== APZ42_032822, Atlastin, Daphnia magna ==

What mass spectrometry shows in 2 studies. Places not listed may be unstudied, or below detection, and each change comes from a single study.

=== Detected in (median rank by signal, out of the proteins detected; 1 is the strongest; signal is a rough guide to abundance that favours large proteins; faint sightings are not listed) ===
whole body  no. 730 of 4400 (1 study)
gut  no. 960 of 5000 (1 study)
whole organism  no. 880 of 2300 (1 study)